Human ReNcell neural progenitors in 2D culture: day 18 versus day 0 of neuronal induction (1 to 200 of 4416)

ReNcell VM is an immortalised human neural progenitor line from fetal ventral midbrain that differentiates into neurons and astrocytes after growth-factor withdrawal. Here, 2D cultures 18 days into neuronal induction are compared with undifferentiated progenitors.

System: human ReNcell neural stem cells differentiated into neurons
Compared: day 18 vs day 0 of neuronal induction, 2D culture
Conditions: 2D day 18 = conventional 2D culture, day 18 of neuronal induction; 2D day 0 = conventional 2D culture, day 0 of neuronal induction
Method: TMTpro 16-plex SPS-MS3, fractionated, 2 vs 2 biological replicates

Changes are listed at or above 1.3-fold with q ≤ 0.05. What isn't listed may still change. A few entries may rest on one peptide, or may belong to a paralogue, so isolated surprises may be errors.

Of 7277 proteins tested, 2169 were higher and 2247 lower in “2D day 18” than in “2D day 0”.

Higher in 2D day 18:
Gene	Fold change
ALDH1L1	38-fold
AQP4	26-fold
PPP1R1B	22-fold
BDNF	21-fold
CRLF1	21-fold
HEPACAM	20-fold
MAPT	18-fold
BBOX1	18-fold
SEPTIN3	17-fold
AKR1D1	16-fold
ACSL6	15-fold
MAOB	15-fold
QPRT	14-fold
AKR1C1	13-fold
ATP1A3	13-fold
PHYHIPL	13-fold
GM2A	13-fold
TMEM132E	13-fold
PRODH	12-fold
CALB1	11-fold
ABCA5	11-fold
C11orf96	11-fold
CPLX1	11-fold
RENBP	10-fold
KCNN3	10-fold
AKR1C3	10-fold
FGF1	9.9-fold
NDRG2	9.8-fold
HTRA1	9.5-fold
AK4	9.4-fold
IDUA	9.4-fold
AOX1	9.2-fold
ADCY2	9.1-fold
ALDH6A1	9-fold
SPARCL1	8.9-fold
EPHB1	8.9-fold
ABAT	8.8-fold
BHMT	8.8-fold
ACYP2	8.1-fold
RPE65	8.1-fold
GNAO1	8-fold
COL10A1	8-fold
TAGLN	7.8-fold
ENPP5	7.7-fold
MACROD2	7.6-fold
SLC4A4	7.6-fold
EEF1A2	7.5-fold
GSTA4	7.4-fold
BASP1	7.4-fold
TPPP	7.3-fold
NCAN	7.2-fold
TGFB2	7.1-fold
SYNPO	7.1-fold
CRYM	7.1-fold
DCLK1	7-fold
PBLD	6.9-fold
ADCY8	6.9-fold
MAPK8IP3	6.9-fold
MAOA	6.7-fold
APOE	6.7-fold
HKDC1	6.7-fold
CDO1	6.6-fold
ARSG	6.6-fold
FMN2	6.5-fold
GSTM2	6.4-fold
GABBR2	6.4-fold
ATP1B2	6.4-fold
CA8	6.3-fold
BAIAP3	6.3-fold
PLCD1	6.3-fold
SNTA1	6.2-fold
ALDH1A1	6.2-fold
MAP6	6.2-fold
BLVRB	6.2-fold
PDLIM3	6.2-fold
MTTP	6.2-fold
GPR37L1	6.1-fold
GDPD2	6.1-fold
GFAP	6-fold
MCF2L	6-fold
ACSBG1	6-fold
DCX	6-fold
CALB2	5.9-fold
ALDH8A1	5.9-fold
VCAM1	5.9-fold
ALDH5A1	5.9-fold
EGFR	5.9-fold
GSTT1	5.8-fold
PAQR6	5.8-fold
BCAN	5.8-fold
FBLL1	5.8-fold
KBTBD11	5.7-fold
CRMP1	5.7-fold
SNCAIP	5.6-fold
ATP2B4	5.6-fold
RFTN2	5.5-fold
F3	5.5-fold
SLC1A4	5.5-fold
SLC6A11	5.4-fold
ASAH1	5.4-fold

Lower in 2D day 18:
Symbol	Fold change
LZTS1	9.7-fold
CCNA2	6.6-fold
HELLS	6.3-fold
HMMR	6.3-fold
GFPT2	6.2-fold
IMPA2	5.9-fold
GLS	5.8-fold
DCBLD2	5.7-fold
CCNB1	5.7-fold
MND1	5.7-fold
MMP2	5.7-fold
S100A4	5.6-fold
GMNN	5.6-fold
HPRT1	5.5-fold
ARAP3	5.4-fold
BIRC5	5.4-fold
SPAG5	5.3-fold
RGS10	5.2-fold
TPX2	5.2-fold
ITGA4	5.1-fold
AURKB	5.1-fold
KIFC1	5.1-fold
MTHFD2	5.1-fold
CHAF1A	5.1-fold
TFAP4	5-fold
APBA3	4.9-fold
FANCI	4.9-fold
CHEK1	4.9-fold
INCENP	4.9-fold
MCM6	4.8-fold
PLK1	4.8-fold
DUT	4.8-fold
IGFBP5	4.8-fold
UBE2S	4.8-fold
CRYBG1	4.8-fold
TBC1D4	4.7-fold
MCM4	4.7-fold
UBE2T	4.7-fold
SLC26A2	4.7-fold
DUSP6	4.7-fold
SLC1A5	4.6-fold
POLR3G	4.6-fold
MCM7	4.6-fold
ETNK1	4.6-fold
NCAPH	4.5-fold
FAM83D	4.5-fold
KNSTRN	4.5-fold
SH3KBP1	4.4-fold
MCM2	4.4-fold
PCNA	4.4-fold
CKS1B	4.4-fold
CDCA8	4.4-fold
ASF1B	4.4-fold
PPP2R1B	4.4-fold
NCAPG	4.3-fold
CDC20	4.3-fold
CDC42EP3	4.3-fold
KIF11	4.2-fold
BCL2L12	4.2-fold
BAZ1A	4.2-fold
NCAPD2	4.2-fold
CDCA7L	4.2-fold
CDK6	4.2-fold
MCM3	4.2-fold
MDC1	4.2-fold
UHRF1	4.1-fold
SLC38A2	4.1-fold
MCM5	4.1-fold
PRC1	4.1-fold
TIMELESS	4-fold
ANPEP	4-fold
NXT1	4-fold
PSMC3IP	4-fold
ANK1	3.9-fold
POLA2	3.9-fold
JPT1	3.9-fold
KIF2C	3.9-fold
PRIM2	3.9-fold
WDHD1	3.9-fold
HIRIP3	3.8-fold
GINS1	3.8-fold
DLGAP5	3.8-fold
ATAD2	3.8-fold
MAD2L1	3.7-fold
WDR4	3.7-fold
YBX3	3.7-fold
CEP55	3.7-fold
NASP	3.7-fold
ZFAND5	3.7-fold
PNMA2	3.7-fold
IFITM2	3.7-fold
POLD3	3.7-fold
PPARD	3.6-fold
SPRY1	3.6-fold
ANLN	3.6-fold
RACGAP1	3.6-fold
SLC5A3	3.6-fold
BRMS1	3.6-fold
HK2	3.6-fold
UBAP2	3.5-fold

Astrocyte markers lead the increases, with ALDH1L1 up 37.7-fold and AQP4 up 26.2-fold, and HEPACAM also rises, so the induced cultures contain many astrocytes and are not purely neuronal. Neuronal proteins such as MAPT, CPLX1 and SEPTIN3 increase as well, as does BDNF. Cell-cycle proteins such as CCNA2, CCNB1 and BIRC5 remain lower than in dividing progenitors.